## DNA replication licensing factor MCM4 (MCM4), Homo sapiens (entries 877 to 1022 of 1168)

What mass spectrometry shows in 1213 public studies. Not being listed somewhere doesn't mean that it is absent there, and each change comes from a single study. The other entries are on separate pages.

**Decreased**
human cerebral organoids derived from stem cells | day 120 vs day 0 of differentiation | 3.2-fold (n=4)
human CHLA-25 Ewing sarcoma cells with doxycycline-inducible EWSR1-ERG shRNA | doxycycline-induced EWSR1-ERG knockdown vs untreated | 1.6-fold (n=3)
choroid plexus organoids grown from a human stem cell line | 1% O2 for 24 h then 24 h normoxia vs healthy normoxia | 2.6-fold (n=9)
differentiated epithelial cells of human colon organoids grown in vitro vs stem cells of human colon organoids grown in vitro | differentiated cells vs stem cells | 1.6-fold (n=3)
cortical neurons differentiated from human induced pluripotent stem cells vs neural progenitor cells differentiated from human induced pluripotent stem cells | neurons vs neural progenitor cells | 7.5-fold (n=6)
10-week cortical organoids differentiated from human induced pluripotent stem cells vs human induced pluripotent stem cells (UCLiOO017-A-1 line) | cortical organoids (IDMA medium) vs undifferentiated iPSCs | 27-fold (n=3)
10-week cortical organoids differentiated from human induced pluripotent stem cells vs human induced pluripotent stem cells (UCLiOO017-A-1 line) | cortical organoids (BrainPhys medium) vs undifferentiated iPSCs | 41-fold (n=3)
CT5-3hTERT cancer-associated fibroblast spheroids | everolimus vs DMSO | 2.1-fold (n=3)
CT5-3hTERT cancer-associated fibroblast spheroids | luminespib vs DMSO | 2.9-fold (n=3)
CT5-3hTERT cancer-associated fibroblast spheroids | omipalisib vs DMSO | 2.1-fold (n=3)
normal human dermal fibroblasts cultured in vitro | conversion into adipocyte-like cells vs non-converted fibroblasts | 12-fold (n=6)
human neural stem cells differentiated in culture for 14 days vs human neural stem cells in culture | 14 days of differentiation (PBS) vs undifferentiated | 2.1-fold (n=3)
human neocortex-derived neuroepithelial stem cell cultures | 30 days of differentiation vs undifferentiated stem cells | 7-fold (n=3)
human neocortex-derived neuroepithelial stem cell cultures | 60 days of differentiation vs undifferentiated stem cells | 13-fold (n=3)
human neocortex-derived neuroepithelial stem cell cultures | 90 days of differentiation vs undifferentiated stem cells | 17-fold (n=3)
human neocortex-derived neuroepithelial stem cell cultures | 120 days of differentiation vs undifferentiated stem cells | 28-fold (n=2)
conditioned medium of human DiFi colorectal cancer cells | 3D bioreactor vs 2D plate culture, exomeres | quantified only in Exomere 2D (n=3)
embryoid bodies differentiated from human HS980 embryonic stem cells vs human HS980 embryonic stem cells | embryoid body differentiation vs undifferentiated stem cells | 1.5-fold (n=3)
esophageal biopsies from humans | Barrett's esophagus vs normal esophagus | 6.6-fold (n=5)
human EW-22 Ewing sarcoma cells with doxycycline-inducible EWSR1-FLI1 shRNA | doxycycline-induced EWSR1-FLI1 knockdown vs untreated | 2.3-fold (n=3)
human EW-3 Ewing sarcoma cells with doxycycline-inducible EWSR1-ERG shRNA | doxycycline-induced EWSR1-ERG knockdown vs untreated | 1.8-fold (n=3)
human foreskin fibroblasts (HFF) | 10 uM niclosamide vs DMSO | 2.1-fold (n=3, technical repeats)
human H1944 lung adenocarcinoma cells grown after hormone deprivation | hydrocortisone (2.75 µM, 48 h) vs vehicle | 1.7-fold (n=3)
human HCC827 lung adenocarcinoma cells | gefitinib-resistant HCC827/GR vs parental HCC827 | 3.1-fold (n=3)
human HCCLM3 hepatocellular carcinoma cells | TGFB1 (10 ng/mL, 48 h) vs untreated | 1.6-fold (n=3)
human HEK293 cells | COX6B1 knockout vs wild type | 1.5-fold (n=3)
human HEK293 cells | ATP5F1B knockout vs wild type | 1.5-fold (n=3)
human induced pluripotent stem cells undergoing hepatogenic differentiation | day 12 of hepatogenic differentiation vs day 0 undifferentiated | 14-fold (n=4)
human induced pluripotent stem cells undergoing hepatogenic differentiation | day 12 of HC3X differentiation vs day 0 undifferentiated | 5.7-fold (n=4)
human HepG2 cells | simvastatin (25 µM, 48 h) vs vehicle control | 4.9-fold (n=3, technical repeats)
human embryonic stem cell-derived skeletal muscle myotubes (GENEA016 line) differentiated in culture | testosterone, follistatin and myokine cocktail combined vs untreated | 1.9-fold (n=3)
human embryonic stem cell-derived skeletal muscle myotubes (GENEA016 line) differentiated in culture | follistatin vs untreated | 1.8-fold (n=3)
human HT-1080 fibrosarcoma cells | miR-940 overexpression vs control pre-miR transfection | 1.8-fold (n=4)
human HT29 colorectal cancer cells | PHD2 and GSTP1 double knockout vs control | 2.7-fold (n=3)
human hTERT RPE-1 retinal pigment epithelial cells | ionizing radiation-induced senescence vs proliferating cells | 14-fold (n=4)
polysomes isolated from human Huh7 cells | poliovirus (4 h) vs mock | 2.6-fold (n=3)
human imBMEP-A immortalized bone marrow erythroid progenitor cells | day 7 vs day 0 of differentiation | 2.2-fold (n=8)
NP-40-insoluble fraction of human IMR90 lung fibroblasts | replicative senescent vs proliferative | 2.4-fold (n=4)
NP-40-insoluble fraction of human IMR90 lung fibroblasts | replicative senescent vs proliferative, both ATP-supplemented | 2.6-fold (n=4)
NP-40-soluble fraction of human IMR90 lung fibroblasts | replicative senescent vs proliferative | 2.8-fold (n=4)
NP-40-soluble fraction of human IMR90 lung fibroblasts | replicative senescent vs proliferative, both ATP-supplemented | 2.7-fold (n=4)
total lysate of human IMR90 lung fibroblasts | replicative senescent vs proliferative | 2.4-fold (n=4)
proliferative early-passage human IMR90 lung fibroblasts | Inflachromene (5 days) vs untreated | 16-fold (n=3)
proliferative early-passage human IMR90 lung fibroblasts | serum starvation (0.01% FBS, 1 day) vs complete medium | 4.2-fold (n=3)
human IMR90 lung fibroblasts | replicative senescence vs proliferative cells | 1.9-fold (n=4)
human IMR90 lung fibroblasts | replicative senescence vs proliferative | 1.6-fold (n=4)
human IMR90 lung fibroblasts | replicative senescence vs proliferative, both treated with 8 uM Bortezomib for 4 h | 1.6-fold (n=4)
induced hepatocytes differentiated from human iPSCs in culture vs human induced pluripotent stem cells | induced hepatocytes vs iPSCs, both control | 8.8-fold (n=5)
human hiPSC-derived Ngn2-induced neurons vs human hiPSCs | Ngn2-induced neurons (18 days) vs hiPSCs | 5.8-fold (n=2)
H9 human embryonic stem cells differentiating into induced neurons by NGN2 induction | day 4 vs day 0 of neuronal differentiation | 1.5-fold (n=2)
H9 human embryonic stem cells differentiating into induced neurons by NGN2 induction | day 6 vs day 0 of neuronal differentiation | 1.6-fold (n=2)
H9 human embryonic stem cells differentiating into induced neurons by NGN2 induction | day 8 vs day 0 of neuronal differentiation | 1.8-fold (n=2)
H9 human embryonic stem cells differentiating into induced neurons by NGN2 induction | day 10 vs day 0 of neuronal differentiation | 1.8-fold (n=2)
H9 human embryonic stem cells differentiating into induced neurons by NGN2 induction | day 12 vs day 0 of neuronal differentiation | 2-fold (n=2)
human iPSC-derived NGN2-induced glial-free excitatory neurons (igNeurons) differentiated from iPSCs | 9 days of differentiation vs undifferentiated iPSCs | 13-fold (n=3)
human iPSC-derived NGN2-induced glial-free excitatory neurons (igNeurons) differentiated from iPSCs | day 40 neurons vs undifferentiated iPSCs | 62-fold (n=3)
human iPSC-derived cells carrying doxycycline-inducible NGN2, cultured feeder-free | day 7 of neuronal induction vs undifferentiated iPSCs | 10-fold (n=3)
human iPSC-derived cells carrying doxycycline-inducible NGN2, cultured feeder-free | day 14 of neuronal induction vs undifferentiated iPSCs | 4.2-fold (n=3)
human iPSC-derived cardiomyocytes | day 60 vs day 5 of maturation, wild type | 5.1-fold (n=3)
human iPSC-derived cardiomyocytes | day 60 vs day 5 of maturation, cTnC D65A mutant | 9.2-fold (n=3)
human iPSC-derived endothelial cells vs human induced pluripotent stem cells | iPSC-derived endothelial cells (day 21) vs undifferentiated iPSCs | 31-fold (n=3)
human induced pluripotent stem cells differentiated into keratinocytes in culture | day 17 of differentiation vs day 0 | 4.8-fold (n=5)
human KOLF2.1J iPSCs differentiated into neurons in culture | day 7 of neuronal differentiation vs undifferentiated iPSCs | 8.9-fold (n=5)
human KOLF2.1J iPSCs differentiated into neurons in culture | day 10 of neuronal differentiation vs undifferentiated iPSCs | 18-fold (n=5)
human KOLF2.1J iPSCs differentiated into neurons in culture | day 14 of neuronal differentiation vs undifferentiated iPSCs | 19-fold (n=5)
human KOLF2.1J iPSCs differentiated into neurons in culture | day 21 of neuronal differentiation vs undifferentiated iPSCs | 14-fold (n=5)
human KOLF2.1J iPSCs differentiated into neurons in culture | day 28 of neuronal differentiation vs undifferentiated iPSCs | 16-fold (n=5)
human NGN3-inducible iPSC-derived neurons (NGN3m line) differentiated in culture | day 5 vs day 0 of doxycycline-induced NGN3 differentiation | 3.2-fold (n=3)
human NGN3-inducible iPSC-derived neurons (NGN3m line) differentiated in culture | day 5 vs day 3 of doxycycline-induced NGN3 differentiation | 2.4-fold (n=3)
human Ff-I01 iPSCs differentiated into hepatocyte-like cells in 2D culture | day 4 of differentiation vs day 0 iPSCs | 2.5-fold (n=2)
human Ff-I01 iPSCs differentiated into hepatocyte-like cells in 2D culture | day 7 of differentiation vs day 0 iPSCs | 3.2-fold (n=3)
human Ff-I01 iPSCs differentiated into hepatocyte-like cells in 2D culture | day 9 of differentiation vs day 0 iPSCs | 3.6-fold (n=3)
human Ff-I01 iPSCs differentiated into hepatocyte-like cells in 2D culture | day 11 of differentiation vs day 0 iPSCs | 5.2-fold (n=3); this study has 3 more such comparisons
human jejunal enteroids derived from adult stem cells | basal-out suspension culture vs Matrigel culture, both in differentiation medium for 6 days | 2.4-fold (n=4)
human jejunal enteroids derived from adult stem cells | apical-out suspension culture vs Matrigel culture, both in differentiation medium for 6 days | 48-fold (n=4)
lysosomes isolated by Lyso-IP from human K562 CRISPRi cells (total lysosomal extract) | MYLIP knockdown vs non-targeting control | 1.6-fold (n=3)
lysosomes isolated by Lyso-IP from human K562 CRISPRi cells (total lysosomal extract) | ATP6V1E1 knockdown vs non-targeting control | 2.5-fold (n=3)
human KGN granulosa tumor cells | 50 µM forskolin (24 h) vs ethanol solvent control | 1.8-fold (n=3)
immortalized human KM155C25 skeletal muscle satellite cells | differentiation day 1 (24 h) vs proliferating myoblasts (day -1) | 1.5-fold (n=3)
immortalized human KM155C25 skeletal muscle satellite cells | differentiation day 2 (48 h) vs proliferating myoblasts (day -1) | 2.1-fold (n=3)
immortalized human KM155C25 skeletal muscle satellite cells | differentiation day 3 (72 h) vs proliferating myoblasts (day -1) | 2.6-fold (n=3)
immortalized human KM155C25 skeletal muscle satellite cells | differentiation day 4 (96 h) vs proliferating myoblasts (day -1) | 2.8-fold (n=3)
human LNCaP cells grown in charcoal-stripped serum medium | 10 nM R1881 vs ethanol vehicle | 3.7-fold (n=3)
human LUHMES cells differentiated towards neurons in culture | day 15 of differentiation vs day 0, wild type | 5.9-fold (n=3)
human MCF10A cells | TGF-β1 (10 days) vs untreated | 1.6-fold (n=2)
human MCF7 breast cancer cells | STARD7 shRNA knockdown vs control shRNA | 1.7-fold (n=3)
human MDA-MB-231 breast cancer cells | PLXNB2 siRNA knockdown vs control siRNA, both as clusters | 1.7-fold (n=3)
human MDA-MB-231 breast cancer cells | CD44 siRNA knockdown vs control | 1.5-fold (n=3)
human MDA-MB-231 breast cancer cells | palbociclib (7 days) vs DMSO, in serum-containing medium | 2.1-fold (n=2)
human MDA-MB-231 breast cancer cells | palbociclib (7 days) vs DMSO, serum-free medium for the last 24 h | 1.9-fold (n=3)
human MDA-MB-435 cells | CPYPP (10 µM, 24 h) vs untreated | 1.6-fold (n=2)
Mel-167 circulating melanoma tumor cell line with doxycycline-inducible CTTN shRNA | doxycycline-induced CTTN knockdown vs uninduced | 1.6-fold (n=3)
human MHH-ES-1 Ewing sarcoma cells with doxycycline-inducible EWSR1-FLI1 shRNA | doxycycline-induced EWSR1-FLI1 knockdown vs untreated | 2.8-fold (n=3)
human MM.1S multiple myeloma cells | palbociclib (24 h) vs DMSO | 1.4-fold (n=2)
human MOLM-14 acute myeloid leukemia cells | crenolanib plus HPI-1 combination vs DMSO control | 1.3-fold (n=3)
human iPSC-derived patterned motor neurons | differentiation time point 10 vs time point 1 | 2.1-fold (n=2)
immortalized human skeletal muscle cells (7304.1 line) in differentiation medium vs immortalized human skeletal muscle cells (7304.1 line) in proliferation medium | differentiation medium vs proliferation medium | 2-fold (n=3)
primary human myotubes differentiated in culture from skeletal muscle myoblasts in serum-free medium | day 10 vs day 1 of differentiation, without IGF1 | 16-fold (n=4)
primary human myotubes differentiated in culture from skeletal muscle myoblasts in serum-free medium | day 10 vs day 1 of differentiation, with IGF1 | 11-fold (n=4)
neural progenitor cells differentiated from human induced pluripotent stem cells vs human induced pluripotent stem cells | neural progenitor cells vs pluripotent stem cells | 2.6-fold (n=6)
human OMM2.5 uveal melanoma cells expressing Cas9 with a doxycycline-inducible CDS2 sgRNA | doxycycline-induced CDS2 knockout vs DMSO vehicle | 1.6-fold (n=3)
human high-grade serous ovarian cancer cells | BCL2 inhibitor (72 h) vs DMSO | 2.2-fold (n=3)
human high-grade serous ovarian cancer cells | MEK inhibitor (72 h) vs DMSO | 1.7-fold (n=3)
human PANC-1 pancreatic cancer cells | RMC-7977 (168 h) vs DMSO | 1.6-fold (n=3)
human pancreatic ductal adenocarcinoma cells | sotorasib (5 days) vs DMSO | 1.7-fold (n=3)
pancreatic cells differentiated in vitro from human embryonic stem cell line HUES8 | day 59 duct-like organoids vs day 13 pancreatic progenitors | 2.1-fold (n=3)
human PC3 prostate cancer cells vs human RWPE-1 benign prostate epithelial cells | PC3 prostate cancer cells vs benign RWPE-1 cells, both in MEM | 2.1-fold (n=3)
human PC3 cells | compound T (48 h) vs DMSO | 1.5-fold (n=3)
human PC-3 prostate cancer cells | β-boswellic acid (50 µM, 48 h) vs untreated | 1.8-fold (n=3)
human RD-ES Ewing sarcoma cells with doxycycline-inducible EWSR1-FLI1 shRNA | doxycycline-induced EWSR1-FLI1 knockdown vs untreated | 1.7-fold (n=3)
human ReNcell neural stem cells differentiated into neurons | day 3 vs day 0 of neuronal induction, 2D culture | 3.2-fold (n=2)
human ReNcell neural stem cells differentiated into neurons | day 8 vs day 0 of neuronal induction, 2D culture | 7.1-fold (n=2)
human ReNcell neural stem cells differentiated into neurons | day 18 vs day 0 of neuronal induction, 2D culture | 4.7-fold (n=2)
human ReNcell neural stem cells differentiated into neurons | day 3 vs day 0 of neuronal induction, 3D culture | 2.3-fold (n=2); this study has 2 more such comparisons
human RPE1 cells arrested in G1 with palbociclib | palbociclib 6 days vs 2 days | 1.7-fold (n=3)
in vitro differentiated human SGBS adipocytes | 10 µM TBBPA vs DMSO (4 days) | 1.7-fold (n=4)
in vitro differentiated human SGBS adipocytes | 10 µM TBBPS vs DMSO (4 days) | 1.6-fold (n=4)
in vitro differentiated human SGBS adipocytes | 10 µM TCBPA vs DMSO (4 days) | 1.9-fold (n=4)
in vitro differentiated human SGBS adipocytes | rosiglitazone vs DMSO (8 days) | 1.5-fold (n=3); this study has 2 more such comparisons
human SH-SY5Y neuroblastoma cells | heterozygous USP7 knockout vs wild type, differentiated | 1.6-fold (n=3)
human SH-SY5Y neuroblastoma cells | differentiated vs undifferentiated, wild type | 1.7-fold (n=3)
human SH-SY5Y neuroblastoma cells | FT671 vs DMSO, undifferentiated | 1.5-fold (n=3)
human SH-SY5Y neuroblastoma cells | retinoic acid in 10% FBS for 6 days vs undifferentiated | 1.7-fold (n=3)
human SH-SY5Y neuroblastoma cells | retinoic acid then retinoic acid plus TPA in 10% FBS for 6 days vs undifferentiated | 2.4-fold (n=3)
human SH-SY5Y neuroblastoma cells | differentiation for 10 days vs undifferentiated, wild type | 8.1-fold (n=3)
human SKBR3 cells | 10-fold excess cysteine vs complete medium (24 h) | 2.2-fold (n=3)
human SW620 colorectal cancer cells | oxaliplatin vs untreated, both with scramble siRNA | 2-fold (n=3)
human SW620 colorectal cancer cells | oxaliplatin vs untreated, both with OGT knockdown | 1.6-fold (n=3)
in vitro stimulated primary human T cells | chronic vs acute stimulation at day 6 | 1.8-fold (n=3)
intact dorsal forebrain-enriched telencephalic organoids grown from human H9 embryonic stem cells | day 60 vs day 40 | 1.4-fold (n=3)
intact dorsal forebrain-enriched telencephalic organoids grown from human H9 embryonic stem cells | day 90 vs day 60 | 1.6-fold (n=3)
formalin-fixed paraffin-embedded testis biopsies from men with azoospermia | Sertoli cell only syndrome vs obstructive azoospermia with normal spermatogenesis | 2-fold (n=9)
culture supernatant of human THP-1 cells | TNF plus cycloheximide (24 h) vs before treatment | 6.9-fold (n=4)
PMA-differentiated human THP-1 macrophages vs human THP-1 cells | PMA-differentiated M0 macrophages vs undifferentiated THP-1 monocytes | 6.2-fold (n=3)
chromatin fraction of human U2OS cells | H2O2 (5 min) vs untreated | 1.6-fold (n=4)
chromatin fraction of human U2OS cells | H2O2 (20 min) vs untreated | 1.8-fold (n=4)
chromatin fraction of human U2OS cells | H2O2 (60 min) vs untreated | 1.6-fold (n=4)
primary human umbilical vein endothelial cells (HUVEC) | 1 mM glyoxal (48 h) vs untreated | 1.6-fold (n=4)
primary human umbilical vein endothelial cells (HUVEC) cultured in vitro | 1 mM glyoxal (48 h) vs untreated | 1.5-fold (n=4)
human UM-Chor1 chordoma cells expressing Cas9 | TBXT-inhibiting DARPin D4 vs control DARPin E3_5, both with non-targeting sgRNA | 2.5-fold (n=3)
human UM-Chor1 chordoma cells expressing Cas9 | TBXT-inhibiting DARPin D4 vs control DARPin E3_5, both with IGFBP3 knockout | 2.3-fold (n=3)
human VL-17A cells (HepG2 derivative overexpressing alcohol dehydrogenase and CYP2E1) | 100 mM ethanol for 48 h vs untreated | 1.6-fold (n=5)
human WaGa Merkel cell carcinoma cells | TA shRNA knockdown vs no knockdown, both with doxycycline for 9 days | 1.8-fold (n=3)
human WaGa Merkel cell carcinoma cells | TA shRNA knockdown vs wild type (10 days) | 2-fold (n=3)
human WI-38 fibroblast cells | aging vs control | 12-fold

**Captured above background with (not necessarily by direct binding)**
tagged-bait pull-downs from human Flp-In T-REx 293 cells | ADAR1 p150 EAA mutant bait vs GFP control bait, no interferon | 2.2-fold (n=3)